## Trip11 Thyroid hormone receptor interactor 11 in Mus musculus

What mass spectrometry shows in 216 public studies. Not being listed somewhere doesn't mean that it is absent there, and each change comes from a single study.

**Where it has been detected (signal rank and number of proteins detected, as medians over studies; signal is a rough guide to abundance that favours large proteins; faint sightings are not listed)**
* MH22a cells	no. 270 of 6300 (1 study)
* lung fibroblasts	no. 450 of 7100 (1 study)
* ML-1 cells	no. 600 of 7000 (1 study)
* B16 cells	no. 650 of 5600 (1 study)
* Th17 cells	no. 840 of 6000 (1 study)
* cortical astrocytes	no. 920 of 6500 (1 study)
* lacrimal gland	no. 440 of 1500 (1 study)
* hippocampal neurons	no. 1000 of 8000 (1 study)
* forebrain	no. 1200 of 7600 (1 study)
* RAW264.7 cells (Mus musculus with Streptococcus suis)	no. 750 of 2800 (1 study)
* pancreas	no. 1100 of 5300 (2 studies, 46 to 2100)
* pancreatic cancer cells	no. 1200 of 7100 (1 study)
* pancreatic islets	no. 1200 of 5900 (3 studies, 370 to 2300)
* glomeruli	no. 1500 of 9700 (1 study)
* Th2 cells	no. 1400 of 7200 (2 studies, 900 to 1900)
* NSC-34 cells	no. 1300 of 6300 (1 study)
* left atrium	no. 1200 of 5500 (1 study)
* tendon	no. 820 of 2300 (1 study)
* right atrium	no. 1300 of 5500 (1 study)
* fibroblasts	no. 1400 of 6400 (2 studies, 500 to 2300)
* bEnd.3 cells	no. 1300 of 5600 (1 study)
* MIN6 cells	no. 1400 of 5600 (2 studies, 1200 to 1600)
* N9 microglia	no. 1500 of 6300 (1 study)
* gonadal white adipocytes	no. 1700 of 7600 (1 study)
* iKras PDAC cells	no. 1400 of 5100 (1 study)
* hepatocytes	no. 1700 of 7100 (2 studies, 830 to 2600)
* liver sinusoidal endothelial cells	no. 1600 of 6500 (1 study)
* hepatoma cells	no. 2000 of 8600 (1 study)
* intestine	no. 1900 of 7600 (3 studies, 1700 to 3200)
* glomerular endothelial cells	no. 1400 of 4000 (1 study)
* liver endothelial cells	no. 1500 of 4100 (1 study)
* right ventricle	no. 1700 of 5100 (1 study)
* Hoxb8-derived neutrophils	no. 1500 of 3900 (1 study)
* podocytes	no. 1800 of 5500 (2 studies, 1400 to 2200)
* skin fibroblasts	no. 1900 of 5400 (1 study)
* embryonic fibroblasts	no. 2100 of 6400 (11 studies, middle half 1500 to 2700)
* Hoxb8 progenitor cells	no. 1800 of 4800 (1 study)
* blood progenitor cells	no. 2500 of 8300 (1 study)
* liver	no. 2100 of 5700 (31 studies, middle half 1100 to 3000)
* B cells	no. 2300 of 7000 (2 studies, 680 to 4000)
* cortical neurons	no. 2500 of 7700 (2 studies, 540 to 4400)
* mesangial cells	no. 1700 of 3500 (1 study)
* peritoneal mast cells	no. 2000 of 4700 (1 study)
* KP-1 cells	no. 1700 of 3600 (1 study)
* cerebral cortex	no. 2500 of 7500 (2 studies, 2100 to 2900)
* C2C12 cells	no. 2500 of 7200 (1 study)
* bone marrow	no. 2600 of 7600 (2 studies, 1900 to 3300)
* lymph node T cells	no. 2500 of 7000 (1 study)
* large intestine	no. 2600 of 7300 (1 study)
* cecal submucosal edema	no. 1400 of 2100 (1 study)
* bone marrow-derived macrophages	no. 2400 of 6100 (5 studies, 230 to 4200)
* lung neutrophils	no. 2000 of 4200 (1 study)
* kidney medullary cells	no. 2000 of 4200 (1 study)
* testis	no. 2600 of 7200 (4 studies, 690 to 5200)
* KPK cells	no. 1900 of 3700 (1 study)
* proximal colon	no. 2400 of 5900 (1 study)
* thalamus	no. 3000 of 8800 (1 study)
* cerebellum	no. 2600 of 6700 (2 studies, 1400 to 3800)
* intestinal epithelial cells	no. 2700 of 7300 (1 study)
* preosteoclasts	no. 2400 of 5600 (1 study)
* kidney tubules	no. 2400 of 5600 (1 study)
* gonadal adipose tissue	no. 2600 of 6400 (1 study)
* microglia	no. 2600 of 6300 (3 studies, 2300 to 3200)
* NCU10K cells	no. 1900 of 3600 (1 study)
* bone marrow inflammatory monocytes	no. 2600 of 6700 (1 study)
* quadriceps muscle	no. 2100 of 4200 (2 studies, 1400 to 2900)
* LM3 cells	no. 2500 of 5800 (1 study)
* cytotoxic T cells	no. 2700 of 6600 (5 studies, 2000 to 3000)
* distal colon	no. 2600 of 6000 (1 study)
* small intestine	no. 2400 of 5200 (1 study)
* cultured hippocampal neurons	no. 2300 of 4400 (1 study)
* mIMCD-3 cells	no. 2400 of 4700 (1 study)
* kidney	no. 2900 of 6800 (7 studies, 390 to 4000)
* gastruloids	no. 2500 of 5000 (1 study)
* AML cells	no. 2700 of 5600 (1 study)
* subcutaneous white adipose tissue	no. 2800 of 6100 (1 study)
* CD4+ T cells	no. 2900 of 6300 (6 studies, 1100 to 5100)
* primary neurons	no. 3400 of 9200 (1 study)
* astrocytes	no. 2900 of 6200 (1 study)
* bone marrow neutrophils	no. 2400 of 4200 (1 study)
* posterior presomitic mesoderm	no. 3100 of 7400 (1 study)
* Hoxb8-derived macrophages	no. 2700 of 5100 (2 studies, 2200 to 3100)
* mini-oocytes	no. 2900 of 6000 (1 study)
* activated B cells	no. 3300 of 7800 (2 studies, 3100 to 3500)
* heart	no. 2600 of 4700 (10 studies, middle half 1900 to 3300)
* peritoneal exudate cells	no. 2600 of 4700 (1 study)
* prefrontal cortex	no. 3000 of 6300 (2 studies, 2200 to 3800)
* anterior presomitic mesoderm	no. 3300 of 7500 (1 study)
* ileum	no. 3000 of 6100 (1 study)
* brain	no. 3100 of 6600 (11 studies, middle half 2200 to 3800)
* somites	no. 3300 of 7500 (1 study)
* embryo	no. 2900 of 5700 (1 study)
* head	no. 3100 of 5800 (1 study)
* spinal cord neural stem cells	no. 2900 of 5400 (1 study)
* osteoclasts	no. 2400 of 3400 (1 study)
* spleen	no. 3400 of 7000 (6 studies, 1100 to 5600)
* adipose tissue	no. 3400 of 6500 (1 study)
* cultured microglia	no. 3500 of 7000 (1 study)
* femur	no. 3300 of 6200 (1 study)
* CD8+ T cells	no. 3500 of 6900 (6 studies, 600 to 4600)
* mast cells	no. 3400 of 6600 (1 study)
* spinal cord stem cell cultures	no. 3000 of 4900 (1 study)
* Ba/F3 cells	no. 3100 of 5300 (2 studies, 2600 to 3700)
* embryonic stem cells	no. 3300 of 6100 (6 studies, 520 to 4200)
* stomach	no. 3800 of 7700 (3 studies, 2800 to 4100)
* intestinal crypts	no. 2700 of 4100 (1 study)
* colon	no. 3400 of 6100 (2 studies, 3000 to 3800)
* spermatogonia	no. 3000 of 4600 (1 study)
* kidney glomerulus	no. 4100 of 8800 (1 study)
* LLC cells	no. 3300 of 5500 (1 study)
* soleus muscle	no. 3200 of 5100 (2 studies, 3200 to 3300)
* peritoneal macrophages	no. 3700 of 6800 (1 study)
* hippocampus	no. 3700 of 6500 (7 studies, 1100 to 4200)
* forearm bone	no. 3600 of 6400 (1 study)
* lung	no. 3600 of 6300 (9 studies, middle half 3000 to 4100)
* small intestine epithelium	no. 3200 of 4900 (1 study)
* BV-2 cells	no. 3900 of 7100 (2 studies, 3200 to 4600)
* T cells	no. 3600 of 6100 (1 study)
* CGR8 cells	no. 3700 of 6000 (1 study)
* aorta	no. 3300 of 4800 (1 study)
* cortex	no. 3900 of 6700 (1 study)
* primary myoblasts	no. 3700 of 6000 (1 study)
* splenic red pulp macrophages	no. 3900 of 6400 (1 study)
* pelvis	no. 3800 of 6100 (1 study)
* glomerulus	no. 3500 of 5300 (2 studies, 2800 to 4200)
* IMG microglial cells	no. 4400 of 7700 (2 studies, 4000 to 4900)
* brain endothelial cells	no. 4100 of 6400 (2 studies, 3800 to 4400)
* striatum	no. 4600 of 7200 (2 studies, 4400 to 4700)
* thoracic aorta	no. 5100 of 7900 (1 study)
* thymus	no. 5100 of 8000 (1 study)

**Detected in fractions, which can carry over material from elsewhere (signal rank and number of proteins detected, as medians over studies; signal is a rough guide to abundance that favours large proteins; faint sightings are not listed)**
* primary myoblasts, cytoplasm	no. 210 of 3800 (1 study)
* tail tendon, soluble fraction	no. 230 of 2600 (1 study)
* liver, extracellular matrix	no. 340 of 2800 (1 study)
* embryonic fibroblasts, membranes	no. 520 of 3700 (1 study)
* iKras PDAC cells, OOPS organic phase	no. 490 of 2800 (1 study)
* pancreas, soluble fraction	no. 910 of 4000 (1 study)
* heart left ventricle, soluble fraction	no. 980 of 3800 (1 study)
* liver, post-nuclear supernatant	no. 1100 of 3800 (1 study)

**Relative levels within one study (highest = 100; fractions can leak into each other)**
* glomerular endothelial cells 100, mesangial cells 65, podocytes 39
* liver 100, kidney 70, brain 52
* microglia 100, cultured microglia 80, BV-2 cells 41
* kidney 100, liver 93, brain 58
* liver 100, large intestine 91, kidney 88, gonadal adipose tissue 85, down to brain 41

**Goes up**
* high-fat diet vs normal chow diet [aorta arch of adult male Ldlr-/- mice]: 2.3x (n=5)
* LPS + IL-4 stimulation vs naive [primary B cells from mouse lymph nodes, activated in culture]: 3.4x (n=3)
* activated vs naive [primary B cells from mouse lymph nodes]: 3.2x (n=3)
* LPS and IL-4 (24 h) vs naive [CD19+ B cells sorted from lymph nodes of adult C57BL/6 mice]: 2x (n=3)
* Klhl13 and Dusp9 heterozygous deletion vs XX wild type [female 1.8 XX mouse embryonic stem cells]: 7.6x (n=6)
* beta-cell Atg7 knockout vs littermate control [islets of Langerhans from young adult mice]: 1.6x (n=3)
* smooth muscle-specific LRP1 knockout vs wild type [superior mesenteric artery of 14-week-old mice]: quantified only in LRP1 knockout (n=4)

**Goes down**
* quizartinib (24 h) vs untreated [mouse Ba/F3 cells expressing FLT3-ITD with the insertion in the juxtamembrane domain]: 1.6x (n=4)
* day 3 vs day 0 of reprogramming, wild-type [mouse embryonic fibroblasts and early iPSC colonies during reprogramming with Yamanaka factors]: 1.6x (n=3)
* day 3 vs day 0 of reprogramming, CYLD-deficient [mouse embryonic fibroblasts and early iPSC colonies during reprogramming with Yamanaka factors]: 1.8x (n=3)
* 48 h of epiblast-like cell induction vs untreated [mouse embryonic stem cells (E14TG2a) differentiated towards epiblast-like cells]: 1.5x (n=4)
* 72 h of epiblast-like cell induction vs untreated [mouse embryonic stem cells (E14TG2a) differentiated towards epiblast-like cells]: 1.7x (n=4)
* 48 h vs 0 h [mouse embryonic stem cell-derived gastruloids]: quantified only in 0 h (n=3)
* 72 h vs 0 h [mouse embryonic stem cell-derived gastruloids]: 1.5x (n=3)
* 96 h vs 0 h [mouse embryonic stem cell-derived gastruloids]: 1.6x (n=3)
* 120 h vs 0 h [mouse embryonic stem cell-derived gastruloids]: 1.8x (n=3)
* beta-cell Vps41 knockout vs floxed control [pancreatic islets of female mice]: 1.5x (n=3)

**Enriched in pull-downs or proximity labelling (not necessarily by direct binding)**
* GR ChIP vs IgG ChIP, high-fat diet [anti-GR chromatin pull-downs from liver of mice on a high-fat diet vs anti-IgG chromatin pull-downs from liver of mice on a high-fat diet]: quantified only in HF GR (n=3)
* gamma1-COP-ultraID pull-down vs Ago2-ultraID pull-down, mock-treated [streptavidin pull-downs from mouse P19 cells expressing gamma1-COP-ultraID vs streptavidin pull-downs from mouse P19 cells expressing ultraID-Ago2]: quantified only in gamma1-COP mock (n=3)

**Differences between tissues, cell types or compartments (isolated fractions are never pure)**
* kidney vs brain [Mus musculus]: 1.7x higher (n=2)
* liver vs brain [Mus musculus]: 1.9x higher (n=2)
* liver vs brain [Mus musculus]: 1.6x higher (n=2)
* lung vs liver, ZT7 [Mus musculus nuclear extract]: 1.9x lower (n=3)
* mesangial cells vs endothelial cells [Mus musculus]: 1.5x lower (n=5)
* podocytes vs endothelial cells [Mus musculus]: 2.3x lower (n=5)
* right atrium vs right ventricle [heart tissue of mice]: 1.6x higher (n=3)

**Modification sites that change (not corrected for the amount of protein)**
* S1333 phosphorylation (E9Q512): human ULK1 re-expression vs vector control, both starved in HBSS [ULK1/ULK2 double knockout mouse embryonic fibroblasts]: 4.8x higher (n=5)
* S1839 phosphorylation (E9Q512): 450 mOsm/l medium vs 350 mOsm/l control, both at 37 °C [quiescent primary lung fibroblasts from mice, grown to confluence in culture]: 1.5x higher (n=2)
* S1839 and/or T1843 phosphorylation (E9Q512): JAK2 V617F vs wild-type JAK2, both untreated [mouse Ba/F3 pro-B cells expressing JAK2]: quantified only in V617F untreated (n=4)
* S1888 phosphorylation (E9Q512): 32 °C vs 37 °C, both in 350 mOsm/l medium [quiescent primary lung fibroblasts from mice, grown to confluence in culture]: 1.4x higher (n=2)
* S1961 phosphorylation (E9Q512): BCNU and auranofin (2 h) vs untreated, both without insulin [3T3-L1 adipocytes differentiated in culture from fibroblasts]: 3.9x higher (n=4)
* S1961 phosphorylation (E9Q512): BCNU and auranofin (2 h) vs untreated, both stimulated with insulin [3T3-L1 adipocytes differentiated in culture from fibroblasts]: 2.7x higher (n=4)
* S1961 phosphorylation (E9Q512): insulin stimulation vs no insulin, both untreated [3T3-L1 adipocytes differentiated in culture from fibroblasts]: 3.7x higher (n=4)
* S1961 phosphorylation (E9Q512): insulin (100 nM, 10 min) vs no insulin, in control cells [mouse 3T3-L1 adipocytes differentiated in culture]: 4.6x higher (n=6)
* S1961 phosphorylation (E9Q512): insulin (100 nM, 10 min) vs no insulin, in dexamethasone-treated cells [mouse 3T3-L1 adipocytes differentiated in culture]: 3.6x higher (n=4)
* S1961 phosphorylation (E9Q512): insulin (100 nM, 10 min) vs no insulin, in TNF-treated cells [mouse 3T3-L1 adipocytes differentiated in culture]: 2.5x higher (n=4)
* S1961 phosphorylation (E9Q512): insulin (100 nM, 10 min) vs no insulin, in MPQ-treated cells [mouse 3T3-L1 adipocytes differentiated in culture]: 3.7x higher (n=4); this study has 2 more such comparisons
* S630 phosphorylation (E9Q512): human ULK1 re-expression vs vector control, both starved in HBSS [ULK1/ULK2 double knockout mouse embryonic fibroblasts]: 16x higher (n=5)
* S635 phosphorylation (E9Q512): chronic insulin vs untreated, both insulin-stimulated [mouse 3T3-L1 adipocytes differentiated in culture]: 1.8x lower (n=4)
* S635 phosphorylation (E9Q512): TNF vs untreated, both insulin-stimulated [mouse 3T3-L1 adipocytes differentiated in culture]: 1.6x lower (n=4)
* S635 phosphorylation (E9Q512): antimycin A vs untreated, both insulin-stimulated [mouse 3T3-L1 adipocytes differentiated in culture]: 2.1x higher (n=4)
* S635 phosphorylation (E9Q512): antimycin A vs untreated, both unstimulated [mouse 3T3-L1 adipocytes differentiated in culture]: 2.6x higher (n=4)
* S659 phosphorylation (E9Q512): dexamethasone vs untreated, both insulin-stimulated [mouse 3T3-L1 adipocytes differentiated in culture]: 2.2x higher (n=4)
* S659 phosphorylation (E9Q512): antimycin A vs untreated, both insulin-stimulated [mouse 3T3-L1 adipocytes differentiated in culture]: 4.6x higher (n=4)